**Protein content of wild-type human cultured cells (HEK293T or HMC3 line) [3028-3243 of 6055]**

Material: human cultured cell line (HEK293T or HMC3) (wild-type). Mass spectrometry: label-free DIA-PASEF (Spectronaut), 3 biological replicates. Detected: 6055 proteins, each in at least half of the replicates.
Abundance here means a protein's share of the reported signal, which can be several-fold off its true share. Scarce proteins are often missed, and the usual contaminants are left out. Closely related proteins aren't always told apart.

| Gene name | Accession | Protein | Share (ppm) |
| --- | --- | --- | --- |
| GPALPP1 | Q8IXQ4 | GPALPP motifs-containing protein 1 | 37 |
| ADPRS | Q9NX46 | ADP-ribosylhydrolase ARH3 | 37 |
| NME7 | Q9Y5B8 | Nucleoside diphosphate kinase homolog 7 | 37 |
| POM121C | A8CG34 | Nuclear envelope pore membrane protein POM 121C | 37 |
| TPMT | P51580 | Thiopurine S-methyltransferase | 37 |
| EMC3 | Q9P0I2 | ER membrane protein complex subunit 3 | 37 |
| TAX1BP3 | O14907 | Tax1-binding protein 3 | 37 |
| GTF2H2 | Q13888 | General transcription factor IIH subunit 2 | 37 |
| CCDC134 | Q9H6E4 | Coiled-coil domain-containing protein 134 | 37 |
| MSI1 | O43347 | RNA-binding protein Musashi homolog 1 | 37 |
| METTL13 | Q8N6R0 | eEF1A lysine and N-terminal methyltransferase | 37 |
| RMND5A | Q9H871 | E3 ubiquitin-protein transferase RMND5A | 37 |
| MRPS33 | Q9Y291 | Small ribosomal subunit protein mS33 | 37 |
| DLG1 | Q12959 | Disks large homolog 1 | 36 |
| TNIK | Q9UKE5 | TRAF2 and NCK-interacting protein kinase | 36 |
| NT5C3B | Q969T7 | 7-methylguanosine phosphate-specific 5'-nucleotidase | 36 |
| AP1S2 | P56377 | AP-1 complex subunit sigma-2 | 36 |
| PIGT | Q969N2 | GPI-anchor transamidase component PIGT | 36 |
| CALCOCO2 | Q13137 | Calcium-binding and coiled-coil domain-containing protein 2 | 36 |
| RPF1 | Q9H9Y2 | Ribosome production factor 1 | 36 |
| LIMD1 | Q9UGP4 | LIM domain-containing protein 1 | 36 |
| MRPL48 | Q96GC5 | Large ribosomal subunit protein mL48 | 36 |
| CEPT1 | Q9Y6K0 | Choline/ethanolaminephosphotransferase 1 | 36 |
| CERS2 | Q96G23 | Ceramide synthase 2 | 36 |
| TRIAP1 | O43715 | TP53-regulated inhibitor of apoptosis 1 | 36 |
| CCZ1B/CCZ1 | P86790 | Vacuolar fusion protein CCZ1 homolog B | 36 |
| NDC1 | Q9BTX1 | Nucleoporin NDC1 | 36 |
| ATP1B1 | P05026 | Sodium/potassium-transporting ATPase subunit beta-1 | 36 |
| WASHC5 | Q12768 | WASH complex subunit 5 | 36 |
| ASDURF | L0R819 | ASNSD1 upstream open reading frame protein | 36 |
| SUPV3L1 | Q8IYB8 | ATP-dependent RNA helicase SUPV3L1, mitochondrial | 36 |
| ROCK1 | Q13464 | Rho-associated protein kinase 1 | 36 |
| RABEP1 | Q15276 | Rab GTPase-binding effector protein 1 | 36 |
| NUDT15 | Q9NV35 | Nucleotide triphosphate diphosphatase NUDT15 | 36 |
| DDX51 | Q8N8A6 | ATP-dependent RNA helicase DDX51 | 36 |
| PIGU | Q9H490 | GPI-anchor transamidase component PIGU | 36 |
| C1orf52 | Q8N6N3 | UPF0690 protein C1orf52 | 36 |
| ITPK1 | Q13572 | Inositol-tetrakisphosphate 1-kinase | 36 |
| MCM3AP | O60318 | Germinal-center associated nuclear protein | 36 |
| DUSP11 | O75319 | RNA/RNP complex-1-interacting phosphatase | 36 |
| BIN1 | A0A024RAE9 | Bridging integrator 1, isoform CRA_d | 36 |
| YKT6 | O15498 | Synaptobrevin homolog YKT6 | 36 |
| UBXN7 | O94888 | UBX domain-containing protein 7 | 36 |
| PTP4A2 | Q12974 | Protein tyrosine phosphatase type IVA 2 | 36 |
| SUPT4H1 | P63272 | Transcription elongation factor SPT4 | 36 |
| MARK3 | P27448 | MAP/microtubule affinity-regulating kinase 3 | 36 |
| CELF1 | Q92879 | CUGBP Elav-like family member 1 | 36 |
| CHMP3 | Q9Y3E7 | Charged multivesicular body protein 3 | 36 |
| SRCAP | Q6ZRS2 | Helicase SRCAP | 36 |
| NRBP1 | Q9UHY1 | Nuclear receptor-binding protein | 36 |
| TRRAP | H0Y4W2 | Transformation/transcription domain associated protein | 36 |
| PRC1 | O43663 | Protein regulator of cytokinesis 1 | 36 |
| TMEM263 | Q8WUH6 | Transmembrane protein 263 | 35 |
| CHEK1 | O14757 | Serine/threonine-protein kinase Chk1 | 35 |
| CDKN2AIP | Q9NXV6 | CDKN2A-interacting protein | 35 |
| CIZ1 | Q9ULV3 | Cip1-interacting zinc finger protein | 35 |
| NUDT9 | Q9BW91 | ADP-ribose pyrophosphatase, mitochondrial | 35 |
| TRUB1 | Q8WWH5 | Pseudouridylate synthase TRUB1 | 35 |
| XPO6 | Q96QU8 | Exportin-6 | 35 |
| GLB1 | P16278 | Beta-galactosidase | 35 |
| TUBA4A | P68366 | Tubulin alpha-4A chain | 35 |
| IMP3 | Q9NV31 | U3 small nucleolar ribonucleoprotein protein IMP3 | 35 |
| AKAP8 | O43823 | A-kinase anchor protein 8 | 35 |
| TSEN15 | Q8WW01 | tRNA-splicing endonuclease subunit Sen15 | 35 |
| KATNA1 | O75449 | Katanin p60 ATPase-containing subunit A1 | 35 |
| GPRASP2 | Q96D09 | G-protein coupled receptor-associated sorting protein 2 | 35 |
| PIGS | Q96S52 | GPI-anchor transamidase component PIGS | 35 |
| SPTBN2 | O15020 | Spectrin beta chain, non-erythrocytic 2 | 35 |
| GAA | A0A024R8Q1 | Glucosidase, alpha acid (Pompe disease, glycogen storage disease type II), isoform CRA_a | 35 |
| PTBP3 | O95758 | Polypyrimidine tract-binding protein 3 | 35 |
| RAB11FIP1 | Q6WKZ4 | Rab11 family-interacting protein 1 | 35 |
| MAP2K3 | P46734 | Dual specificity mitogen-activated protein kinase kinase 3 | 35 |
| SURF6 | O75683 | Surfeit locus protein 6 | 35 |
| ATG9A | Q7Z3C6 | Autophagy-related protein 9A | 35 |
| CD46 | P15529 | Membrane cofactor protein | 35 |
| NT5C2 | P49902 | Cytosolic purine 5'-nucleotidase | 35 |
| CDK2AP1 | O14519 | Cyclin-dependent kinase 2-associated protein 1 | 35 |
| TMEM214 | Q6NUQ4 | Transmembrane protein 214 | 35 |
| EIPR1 | Q53HC9 | EARP and GARP complex-interacting protein 1 | 35 |
| VPS26B | Q4G0F5 | Vacuolar protein sorting-associated protein 26B | 35 |
| CASP3 | P42574 | Caspase-3 | 35 |
| RRAGC | Q9HB90 | Ras-related GTP-binding protein C | 35 |
| NFS1 | Q9Y697 | Cysteine desulfurase | 35 |
| TAF6L | Q9Y6J9 | TAF6-like RNA polymerase II p300/CBP-associated factor-associated factor 65 kDa subunit 6L | 35 |
| SUN1 | O94901 | SUN domain-containing protein 1 | 35 |
| TIMM17A | Q99595 | Mitochondrial import inner membrane translocase subunit Tim17-A | 35 |
| SRFBP1 | Q8NEF9 | Serum response factor-binding protein 1 | 35 |
| CXorf38 | Q8TB03 | Uncharacterized protein CXorf38 | 35 |
| COG8 | Q96MW5 | Conserved oligomeric Golgi complex subunit 8 | 35 |
| CTSC | P53634 | Dipeptidyl peptidase 1 | 35 |
| ANAPC2 | Q9UJX6 | Anaphase-promoting complex subunit 2 | 35 |
| AK3 | Q9UIJ7 | GTP:AMP phosphotransferase AK3, mitochondrial | 35 |
| USP47 | Q96K76 | Ubiquitin carboxyl-terminal hydrolase 47 | 35 |
| RPS6KA1 | Q15418 | Ribosomal protein S6 kinase alpha-1 | 35 |
| LEMD2 | Q8NC56 | LEM domain-containing protein 2 | 35 |
| NT5DC3 | Q86UY8 | 5'-nucleotidase domain-containing protein 3 | 35 |
| POGLUT3 | Q7Z4H8 | Protein O-glucosyltransferase 3 | 35 |
| ARRB2 | P32121 | Beta-arrestin-2 | 35 |
| PRAF2 | O60831 | PRA1 family protein 2 | 35 |
| URB2 | Q14146 | Unhealthy ribosome biogenesis protein 2 homolog | 35 |
| ASS1 | P00966 | Argininosuccinate synthase | 35 |
| HDHD2 | Q9H0R4 | Haloacid dehalogenase-like hydrolase domain-containing protein 2 | 35 |
| ASPH | Q12797 | Aspartyl/asparaginyl beta-hydroxylase | 35 |
| ETHE1 | O95571 | Persulfide dioxygenase ETHE1, mitochondrial | 35 |
| SEC24B | O95487 | Protein transport protein Sec24B | 35 |
| RAI14 | Q9P0K7 | Ankycorbin | 34 |
| USP48 | Q86UV5 | Ubiquitin carboxyl-terminal hydrolase 48 | 34 |
| FKBP5 | Q13451 | Peptidyl-prolyl cis-trans isomerase FKBP5 | 34 |
| POLR3E | Q9NVU0 | DNA-directed RNA polymerase III subunit RPC5 | 34 |
| CLN5 | O75503 | Bis(monoacylglycero)phosphate synthase CLN5 | 34 |
| GBE1 | Q04446 | 1,4-alpha-glucan-branching enzyme | 34 |
| APIP | Q96GX9 | Methylthioribulose-1-phosphate dehydratase | 34 |
| ARMCX3 | Q9UH62 | Armadillo repeat-containing X-linked protein 3 | 34 |
| MVK | Q03426 | Mevalonate kinase | 34 |
| CCDC59 | Q9P031 | Thyroid transcription factor 1-associated protein 26 | 34 |
| UPF2 | Q9HAU5 | Regulator of nonsense transcripts 2 | 34 |
| CASP6 | P55212 | Caspase-6 | 34 |
| POLG | P54098 | DNA polymerase subunit gamma-1 | 34 |
| PDCD2 | Q16342 | Programmed cell death protein 2 | 34 |
| INTS14 | Q96SY0 | Integrator complex subunit 14 | 34 |
| PPP4R1 | Q8TF05 | Serine/threonine-protein phosphatase 4 regulatory subunit 1 | 34 |
| CCDC85C | A6NKD9 | Coiled-coil domain-containing protein 85C | 34 |
| CHMP1A | F5H875 | Charged multivesicular body protein 1A | 34 |
| MED1 | Q15648 | Mediator of RNA polymerase II transcription subunit 1 | 34 |
| ISCA2 | Q86U28 | Iron-sulfur cluster assembly 2 homolog, mitochondrial | 34 |
| COMMD9 | Q9P000 | COMM domain-containing protein 9 | 34 |
| SEC24D | O94855 | Protein transport protein Sec24D | 34 |
| REPS1 | Q96D71 | RalBP1-associated Eps domain-containing protein 1 | 34 |
| TRIM26 | Q12899 | Tripartite motif-containing protein 26 | 34 |
| RNASET2 | O00584 | Ribonuclease T2 | 34 |
| RING1 | Q06587 | E3 ubiquitin-protein ligase RING1 | 34 |
| ALDH6A1 | Q02252 | Methylmalonate-semialdehyde/malonate-semialdehyde dehydrogenase [acylating], mitochondrial | 34 |
| COX20 | Q5RI15 | Cytochrome c oxidase assembly protein COX20, mitochondrial | 34 |
| NAA40 | Q86UY6 | N-alpha-acetyltransferase 40 | 34 |
| PTPN23 | Q9H3S7 | Tyrosine-protein phosphatase non-receptor type 23 | 34 |
| ASH2L | Q9UBL3 | Set1/Ash2 histone methyltransferase complex subunit ASH2 | 34 |
| ANKLE2 | Q86XL3 | Ankyrin repeat and LEM domain-containing protein 2 | 34 |
| SYNGR1 | O43759 | Synaptogyrin-1 | 34 |
| FAHD2A | Q96GK7 | Oxaloacetate tautomerase FAHD2A, mitochondrial | 34 |
| MBOAT7 | Q96N66 | Membrane-bound acylglycerophosphatidylinositol O-acyltransferase MBOAT7 | 34 |
| MRPS28 | Q9Y2Q9 | Small ribosomal subunit protein bS1m | 34 |
| SLC4A2 | P04920 | Anion exchange protein 2 | 34 |
| PMF1 | Q6P1K2 | Polyamine-modulated factor 1 | 34 |
| UTP25 | Q68CQ4 | U3 small nucleolar RNA-associated protein 25 homolog | 34 |
| APP | P05067 | Amyloid-beta precursor protein | 34 |
| ACAA2 | P42765 | 3-ketoacyl-CoA thiolase, mitochondrial | 34 |
| SPOUT1 | Q5T280 | 28S rRNA (uridine-N(3))-methyltransferase | 34 |
| SCAMP2 | O15127 | Secretory carrier-associated membrane protein 2 | 34 |
| MYO1C | O00159 | Unconventional myosin-Ic | 34 |
| PI4KA | P42356 | Phosphatidylinositol 4-kinase alpha | 34 |
| C1D | Q13901 | Nuclear nucleic acid-binding protein C1D | 34 |
| ILKAP | Q9H0C8 | Integrin-linked kinase-associated serine/threonine phosphatase 2C | 34 |
| DYNC2H1 | Q8NCM8 | Cytoplasmic dynein 2 heavy chain 1 | 34 |
| TARBP2 | Q15633 | RISC-loading complex subunit TARBP2 | 34 |
| STXBP4 | Q6ZWJ1 | Syntaxin-binding protein 4 | 34 |
| IFRD2 | Q12894 | Interferon-related developmental regulator 2 | 33 |
| DCUN1D1 | Q96GG9 | DCN1-like protein 1 | 33 |
| QSER1 | A0A3B3IRW6 | Glutamine and serine rich 1 | 33 |
| TXN2 | Q99757 | Thioredoxin, mitochondrial | 33 |
| ARK2N | Q96B23 | Protein ARK2N | 33 |
| SGTB | Q96EQ0 | Small glutamine-rich tetratricopeptide repeat-containing protein beta | 33 |
| HMCES | Q96FZ2 | Abasic site processing protein HMCES | 33 |
| RAC1 | P63000 | Ras-related C3 botulinum toxin substrate 1 | 33 |
| SFXN4 | Q6P4A7 | Sideroflexin-4 | 33 |
| WASF2 | Q9Y6W5 | Actin-binding protein WASF2 | 33 |
| GCFC2 | P16383 | Intron Large complex component GCFC2 | 33 |
| LGALS1 | P09382 | Galectin-1 | 33 |
| C1orf122 | Q6ZSJ8 | Uncharacterized protein C1orf122 | 33 |
| HPCAL1 | P37235 | Hippocalcin-like protein 1 | 33 |
| TRMT5 | Q32P41 | tRNA (guanine(37)-N(1))-methyltransferase | 33 |
| RBPJ | Q06330 | Recombining binding protein suppressor of hairless | 33 |
| TJP2 | Q9UDY2 | Tight junction protein 2 | 33 |
| TAF9 | Q16594 | Transcription initiation factor TFIID subunit 9 | 33 |
| MYO6 | Q9UM54 | Unconventional myosin-VI | 33 |
| PSME3IP1 | Q9GZU8 | PSME3-interacting protein | 33 |
| MFF | Q9GZY8 | Mitochondrial fission factor | 33 |
| SCO1 | O75880 | Protein SCO1 homolog, mitochondrial | 33 |
| MAD1L1 | Q9Y6D9 | Mitotic spindle assembly checkpoint protein MAD1 | 33 |
| GNA13 | Q14344 | Guanine nucleotide-binding protein subunit alpha-13 | 33 |
| NFYA | P23511 | Nuclear transcription factor Y subunit alpha | 33 |
| EPN1 | Q9Y6I3 | Epsin-1 | 33 |
| RINT1 | Q6NUQ1 | RAD50-interacting protein 1 | 33 |
| KDM2A | Q9Y2K7 | Lysine-specific demethylase 2A | 33 |
| MAP3K7 | O43318 | Mitogen-activated protein kinase kinase kinase 7 | 33 |
| CDC16 | Q13042 | Cell division cycle protein 16 homolog | 33 |
| PRKAA2 | P54646 | 5'-AMP-activated protein kinase catalytic subunit alpha-2 | 33 |
| POGZ | Q7Z3K3 | Pogo transposable element with ZNF domain | 33 |
| BOD1 | Q96IK1 | Biorientation of chromosomes in cell division protein 1 | 33 |
| NSUN4 | Q96CB9 | 5-cytosine rRNA methyltransferase NSUN4 | 33 |
| PPP2R5E | Q16537 | Serine/threonine-protein phosphatase 2A 56 kDa regulatory subunit epsilon isoform | 33 |
| RADX | Q6NSI4 | RPA-related protein RADX | 32 |
| CDK7 | P50613 | Cyclin-dependent kinase 7 | 32 |
| PANK4 | Q9NVE7 | 4'-phosphopantetheine phosphatase | 32 |
| PRXL2A | Q9BRX8 | Peroxiredoxin-like 2A | 32 |
| MRPL20 | Q9BYC9 | Large ribosomal subunit protein bL20m | 32 |
| HAUS7 | Q99871 | HAUS augmin-like complex subunit 7 | 32 |
| MEAF6 | Q9HAF1 | Chromatin modification-related protein MEAF6 | 32 |
| RNF138 | Q8WVD3 | E3 ubiquitin-protein ligase RNF138 | 32 |
| RPP25L | Q8N5L8 | Ribonuclease P protein subunit p25-like protein | 32 |
| RAB23 | Q9ULC3 | Ras-related protein Rab-23 | 32 |
| B7Z8Y3 | B7Z8Y3 | cDNA FLJ61696, highly similar to Double-stranded RNA-specific adenosine deaminase | 32 |
| WASF1 | Q92558 | Actin-binding protein WASF1 | 32 |
| CERS6 | Q6ZMG9 | Ceramide synthase 6 | 32 |
| CHD8 | Q9HCK8 | Chromodomain-helicase-DNA-binding protein 8 | 32 |
| MRPL28 | Q13084 | Large ribosomal subunit protein bL28m | 32 |
| HMGA2 | P52926 | High mobility group protein HMGI-C | 32 |
| ANXA11 | P50995 | Annexin A11 | 32 |
| ASRGL1 | Q7L266 | Isoaspartyl peptidase/L-asparaginase | 32 |
| IRAK1 | P51617 | Interleukin-1 receptor-associated kinase 1 | 32 |
| RETSAT | Q6NUM9 | All-trans-retinol 13,14-reductase | 32 |
| CCDC51 | Q96ER9 | Mitochondrial potassium channel | 32 |
| MRPS24 | Q96EL2 | Small ribosomal subunit protein uS3m | 32 |
| ZNF703 | Q9H7S9 | Zinc finger protein 703 | 32 |
| STXBP2 | Q15833 | Syntaxin-binding protein 2 | 32 |
| MAP7D3 | Q8IWC1 | MAP7 domain-containing protein 3 | 32 |
| DCAF1 | Q9Y4B6 | DDB1- and CUL4-associated factor 1 | 32 |